Title: Ferry3 FERRY endosomal RAB5 effector complex subunit 3, Mus musculus

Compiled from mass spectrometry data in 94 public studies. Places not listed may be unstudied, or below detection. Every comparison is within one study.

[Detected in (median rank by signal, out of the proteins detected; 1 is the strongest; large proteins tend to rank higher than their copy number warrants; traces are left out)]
• cardiac outflow tract | #610 of 6200 (1 study)
• primary neurons | #1100 of 9200 (1 study)
• spinal cord macrophages | #1900 of 8400 (1 study)
• Hepa 1-6 cells | #1900 of 7800 (1 study)
• peritoneal macrophages | #3000 of 6800 (1 study)
• liver endothelial cells | #2400 of 4100 (1 study)
• striatum | #3300 of 7800 (3 studies, 2900 to 4700)
• brain | #3100 of 6600 (13 studies, middle half 2800 to 3800)
• retina | #3500 of 7300 (1 study)
• naive CD4+ T cells | #2500 of 3800 (1 study)
• prefrontal cortex | #3100 of 5700 (2 studies, 2400 to 3800)
• AML cells | #3100 of 5600 (1 study)
• cortical astrocytes | #3500 of 6500 (1 study)
• forebrain | #3700 of 7600 (1 study)
• colon | #3700 of 7500 (1 study)
• thalamus | #4100 of 8800 (1 study)
• microglia | #3700 of 7200 (4 studies, 1500 to 4300)
• blood myeloid cells | #3400 of 6000 (1 study)
• immortalized bone marrow-derived macrophages | #3000 of 4400 (1 study)
• cortical neurons | #3700 of 7000 (2 studies, 3700 to 3800)
• peritoneal exudate cells | #3100 of 4700 (1 study)
• MIN6 cells | #4100 of 8300 (1 study)
• hypothalamus | #3800 of 7100 (3 studies, 2400 to 4600)
• glomeruli | #4500 of 9700 (1 study)
• kidney | #3600 of 6000 (7 studies, 2900 to 4400)
• hippocampus | #3700 of 6300 (8 studies, middle half 3100 to 4200)
• N9 microglia | #3700 of 6300 (1 study)
• lung | #4700 of 9400 (2 studies, 4600 to 4800)
• kidney tubules | #3900 of 6600 (1 study)
• liver | #3900 of 6500 (11 studies, middle half 2400 to 4600)
• cultured microglia | #4100 of 7000 (1 study)
• nucleus accumbens | #3600 of 5400 (1 study)
• cerebral cortex | #4100 of 6800 (5 studies, 3000 to 4600)
• C2C12 cells | #4300 of 7200 (1 study)
• NSC-34 cells | #4100 of 6300 (1 study)
• hippocampal neurons | #4600 of 8000 (1 study)
• spleen B cells | #4000 of 5900 (2 studies, 3700 to 4300)
• spleen | #4700 of 8300 (1 study)
• bone marrow-derived macrophages | #4400 of 7000 (4 studies, 4100 to 5600)
• spermatogonia | #4600 of 7300 (1 study)
• B cells | #4400 of 6800 (2 studies, 4200 to 4700)
• IMG microglial cells | #4900 of 8100 (1 study)
• BV-2 cells | #4900 of 8100 (1 study)
• MH22a cells | #4300 of 6300 (1 study)
• liver sinusoidal endothelial cells | #4400 of 6500 (1 study)
• spermatocytes | #4600 of 7000 (1 study)
• splenic red pulp macrophages | #4500 of 6400 (1 study)
• subcutaneous adipose tissue | #5400 of 8700 (1 study)
• blood progenitor cells | #5400 of 8300 (1 study)
• visceral adipose tissue | #5500 of 8700 (1 study)

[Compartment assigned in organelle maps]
• cytoplasm | liver

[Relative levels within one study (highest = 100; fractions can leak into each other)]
• microglia 100, cultured microglia 52, BV-2 cells 38
• fractions of neural stem cells: cytosol 100, whole 46, nucleus 11

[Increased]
• MYCi361 vs untreated, both activated, in primary B cells from mouse lymph nodes: 1.7× (n=3)
• Pkp2 conditional knockout vs control, in right ventricle of mice: 1.5× (n=5)
• 4 weeks vs 1 week of age, in spleen of C57BL/6J mice: 1.5× (n=10)

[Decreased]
• activated vs naive, in primary B cells from mouse lymph nodes: 3.2× (n=3)
• anti-CD40 (40 h) vs naive, in B cells purified from lymph nodes of adult C57BL/6 mice: 1.6× (n=3)
• anti-CD40 + IL-4 (40 h) vs naive, in B cells purified from lymph nodes of adult C57BL/6 mice: 1.8× (n=3)
• anti-IgM (40 h) vs naive, in B cells purified from lymph nodes of adult C57BL/6 mice: 3.7× (n=3)
• anti-IgM + anti-CD40 (40 h) vs naive, in B cells purified from lymph nodes of adult C57BL/6 mice: 3.4× (n=3); this study has 2 more such comparisons
• wild-type C. rodentium-attached cells (6 dpi) vs uninfected, in EpCAM+ colonic epithelial cells sorted from distal colon of C57BL/6 mice: 1.7× (n=3)
• CRM12 C. rodentium-attached cells (6 dpi) vs uninfected, in EpCAM+ colonic epithelial cells sorted from distal colon of C57BL/6 mice: 2× (n=3)
• lanifibranor (30 mg/kg, 21 days) vs vehicle, in liver of female Lal-/- (lysosomal acid lipase-deficient) mice: 2.8× (n=4)
• IL-4 vs untreated, in cultured primary mouse mast cells: 1.6× (n=4)
• IgE and IL-4 vs untreated, in cultured primary mouse mast cells: 1.6× (n=4)
• IgE and IL-33 vs untreated, in cultured primary mouse mast cells: 1.6× (n=4)
• IL-4 and IL-33 vs untreated, in cultured primary mouse mast cells: 1.8× (n=4)
• IgE, IL-4 and IL-33 vs untreated, in cultured primary mouse mast cells: 2.1× (n=4)

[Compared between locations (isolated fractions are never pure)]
• liver vs brain, in Mus musculus: 1.3× lower (n=2)
• liver vs brain, in Mus musculus: 1.6× lower (n=2)
• nucleus vs whole cell input, in mouse neural stem cells: 4.2× lower (n=4)
• nucleus vs cytosol, in mouse neural stem cells: 9.2× lower (n=4)